# A-kinase anchor protein 8 (Akap8) in Mus musculus (entries 1 to 155 of 310)

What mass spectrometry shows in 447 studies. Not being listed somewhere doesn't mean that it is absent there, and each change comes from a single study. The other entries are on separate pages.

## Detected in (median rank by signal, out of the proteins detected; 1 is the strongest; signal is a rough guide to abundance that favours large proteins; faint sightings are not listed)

fetal liver HSPCs  #490 of 3800 (1 study)
cerebral microvessels  #400 of 2300 (1 study)
T-cell blasts  #560 of 4100 (1 study)
granulosa cells  #520 of 3200 (1 study)
Neuro-2a cells  #1000 of 6900 (3 studies, 940 to 1200)
spermatogonia  #940 of 5900 (2 studies, 620 to 1300)
renal proximal tubule cells  #570 of 2000 (1 study)
orthotopic ovarian tumor  #390 of 930 (1 study)
blood progenitor cells  #1200 of 8300 (1 study)
activated CD4+ T cells  #870 of 4600 (2 studies, 850 to 900)
embryo head  #1100 of 7400 (1 study)
B cells  #1000 of 6000 (3 studies, 990 to 3600)
lymph node T cells  #1100 of 7000 (1 study)
spermatocytes  #1100 of 7000 (1 study)
anterior presomitic mesoderm  #1200 of 7500 (1 study)
lineage-negative bone marrow cells  #900 of 4000 (1 study)
kidney medullary cells  #930 of 4200 (1 study)
B16-F10 cells  #1200 of 7400 (1 study)
posterior presomitic mesoderm  #1200 of 7400 (1 study)
hepatoma cells  #1300 of 8600 (1 study)
J774A.1 cells  #1100 of 5900 (1 study)
naive CD8+ T cells  #1000 of 4700 (2 studies, 830 to 1200)
induced regulatory T cells  #900 of 3800 (1 study)
retinal progenitor cells  #1000 of 4700 (1 study)
bone marrow inflammatory monocytes  #1200 of 6700 (1 study)
spleen B cells  #1200 of 5900 (2 studies, 1100 to 1200)
BMA3.1A7 cells  #1100 of 5500 (1 study)
somites  #1300 of 7500 (1 study)
mIMCD-3 cells  #1100 of 5100 (2 studies, 1000 to 1200)
Pfa1 cells  #990 of 4100 (1 study)
preMegE bone marrow progenitors  #1000 of 4200 (1 study)
Th2 cells  #1300 of 7200 (2 studies, 1100 to 1600)
Hoxb8-FL cells  #800 of 2600 (1 study)
spleen T cells  #930 of 3300 (1 study)
embryonic stem cells  #1200 of 5000 (24 studies, middle half 950 to 1500)
preCFU-E bone marrow progenitors  #1100 of 4400 (1 study)
E0771 cells  #1300 of 6000 (1 study)
embryo  #1300 of 5700 (1 study)
CD4+ T cells  #1400 of 6600 (8 studies, middle half 1000 to 1400)
immortalized macrophages  #1200 of 4900 (1 study)
T cells  #1400 of 6100 (3 studies, 1100 to 2300)
CLU177 cells  #1100 of 4100 (1 study)
MutuDC cells  #1400 of 6400 (1 study)
bone marrow pro/pre-B cells  #1200 of 4200 (1 study)
neural progenitor cells  #1200 of 4600 (2 studies, 1000 to 1400)
thymus  #1600 of 7800 (3 studies, 1000 to 2800)
pancreatic cancer cells  #1500 of 7100 (1 study)
pre-B cells  #1000 of 3000 (2 studies, 910 to 1100)
ML-1 cells  #1600 of 7000 (1 study)
pluripotent stem cells  #1600 of 7000 (1 study)
marginal zone B cells  #1300 of 4900 (1 study)
head  #1400 of 5800 (1 study)
splenic marginal zone B cells  #1300 of 4900 (1 study)
hepatocytes  #1600 of 6600 (3 studies, 1400 to 2500)
CD8+ T cells  #1600 of 6500 (15 studies, middle half 1200 to 1800)
LM3 cells  #1500 of 5800 (1 study)
Ba/F3 cells  #1400 of 4900 (3 studies, 1300 to 2200)
IMG microglial cells  #1800 of 7700 (2 studies, 1700 to 1800)
activated splenocytes  #1400 of 5000 (1 study)
LLC cells  #1500 of 5500 (1 study)
activated B cells  #1800 of 7800 (2 studies, 1400 to 2200)
naive CD4+ T cells  #1300 of 3800 (3 studies, 770 to 1300)
AML cells  #1500 of 5600 (1 study)
cytotoxic T cells  #1700 of 6600 (5 studies, 1500 to 2100)
cortical projection neurons  #790 of 1400 (1 study)
Hepa 1-6 cells  #1700 of 6100 (2 studies, 1400 to 2000)
neural stem cells  #1300 of 3600 (4 studies, 990 to 1300)
CGR8 cells  #1700 of 6000 (1 study)
intestine  #1900 of 7600 (3 studies, 1600 to 3200)
small cell lung cancer cells  #1600 of 5700 (1 study)
peritoneal exudate cells  #1500 of 4700 (1 study)
mammary tumor cells  #1100 of 2700 (1 study)
spinal cord neural stem cells  #1600 of 5400 (1 study)
cancer-associated fibroblasts  #1600 of 5500 (1 study)
Pfa1 embryonic fibroblasts  #990 of 1900 (1 study)
embryonic cerebral cortex  #1800 of 6200 (2 studies, 1500 to 2000)
splenic CD4+ T cells  #940 of 1700 (1 study)
gastruloids  #1600 of 5000 (1 study)
round spermatids  #1800 of 6100 (2 studies)
neocortex  #1700 of 5100 (1 study)
pancreatic epithelial cells  #1700 of 5400 (1 study)
intestinal organoids  #1600 of 4600 (3 studies, 1100 to 2600)
RAW264.7 cells  #1700 of 5100 (4 studies, 810 to 2700)
dorsal root ganglion  #2200 of 8800 (2 studies, 1400 to 3100)
lung tumor  #1700 of 5000 (2 studies, 1600 to 1800)
immortalized bone marrow-derived macrophages  #1600 of 4400 (5 studies, 1300 to 1700)
colon epithelium (Mus musculus with Citrobacter rodentium)  #1900 of 6300 (1 study)
Th17 cells  #1700 of 4600 (2 studies, 1300 to 2000)
morula  #1600 of 4300 (2 studies, 1500 to 1700)
mesangial cells  #1500 of 3500 (1 study)
ileum  #1900 of 6100 (1 study)
NIH-3T3 cells  #1700 of 4900 (7 studies, 970 to 2100)
fibroblasts  #2000 of 6400 (2 studies, 1400 to 2500)
primary myoblasts  #1800 of 5000 (2 studies, 1300 to 2200)
BV-2 cells  #1900 of 6100 (4 studies, 1300 to 2200)
spleen  #2000 of 6300 (12 studies, middle half 1700 to 2300)
C2C12 cells  #1900 of 6100 (2 studies, 1000 to 2900)
MH22a cells  #2000 of 6300 (1 study)
ovary  #2100 of 6900 (2 studies, 1900 to 2300)
NSC-34 cells  #2000 of 6300 (1 study)
glomerular endothelial cells  #1600 of 4000 (1 study)
8-cell embryo  #1600 of 3900 (2 studies, 1500 to 1700)
Hoxb8 progenitor cells  #1800 of 4800 (1 study)
cortical neurons (Mus musculus with West Nile virus)  #1800 of 4800 (1 study)
distal colon  #2000 of 6000 (1 study)
hematopoietic stem cells  #1000 of 1500 (3 studies, 640 to 1500)
mast cells  #2100 of 6600 (1 study)
proximal colon  #2000 of 5900 (1 study)
leukemia stem cells  #2000 of 6100 (2 studies, 1800 to 2300)
blood myeloid cells  #2000 of 6000 (1 study)
B16 cells  #2000 of 5600 (1 study)
microglia  #2100 of 6300 (7 studies, 920 to 3300)
embryonic fibroblasts  #2000 of 5900 (22 studies, middle half 1600 to 2600)
liver sinusoidal endothelial cells  #2200 of 6500 (1 study)
blood basophils  #1600 of 3700 (1 study)
natural killer cells  #1800 of 4600 (2 studies, 1300 to 2300)
mini-oocytes  #2100 of 6000 (1 study)
KP-1 cells  #1600 of 3600 (1 study)
NCU10K cells  #1600 of 3600 (1 study)
bone marrow  #2200 of 6200 (3 studies, 1600 to 2500)
skin fibroblasts  #2000 of 5400 (1 study)
hematopoietic progenitor cells  #2300 of 6600 (1 study)
muscle satellite cells  #1500 of 2700 (1 study)
cortical neurons  #2100 of 5800 (6 studies, 1400 to 3500)
bone marrow-derived macrophages  #2200 of 6100 (9 studies, middle half 2000 to 3700)
iKras PDAC cells  #2000 of 5100 (1 study)
CT26 cells  #1300 of 2100 (1 study)
peritoneal mast cells  #2000 of 4700 (1 study)
AML12 cells  #1800 of 4100 (3 studies, 1400 to 2400)
muscle stem cells  #2200 of 5900 (2 studies, 1900 to 2500)
MEF cells  #2100 of 5100 (1 study)
lung tumor-derived cells  #1200 of 1800 (1 study)
colon epithelial cells  #2200 of 5800 (4 studies, 1900 to 2600)
large intestine  #2500 of 7300 (1 study)
blastocyst  #1900 of 4400 (3 studies, 1100 to 2300)
N9 microglia  #2300 of 6300 (1 study)
jejunum  #2500 of 6700 (2 studies, 2300 to 2600)
bone marrow monocytes  #1900 of 4100 (1 study)
alveolar type 2 cells  #1900 of 3700 (1 study)
glomeruli  #3000 of 9700 (1 study)
glomerulus  #2400 of 6300 (3 studies, 1600 to 3000)
kidney  #2400 of 6000 (15 studies, middle half 2200 to 3200)
kidney glomerulus  #2900 of 8800 (1 study)
testis  #2500 of 6600 (6 studies, 1100 to 3400)
cortical GFP-negative cells  #2000 of 3900 (2 studies, 1800 to 2100)
primary neurons  #3000 of 9200 (1 study)
lung neutrophils  #2000 of 3800 (1 study)
inhibitory forebrain neurons  #1900 of 3800 (1 study)
osteoclasts  #1900 of 3400 (1 study)
pancreatic cancer organoids  #2300 of 5100 (1 study)
neuroblastoma tumor  #2900 of 8200 (2 studies, 2400 to 3500)
podocytes  #2400 of 5500 (2 studies, 2200 to 2600)
tenocytes  #2500 of 6200 (1 study)
retina  #2500 of 5800 (7 studies, 1000 to 3300)
splenic red pulp macrophages  #2700 of 6400 (1 study)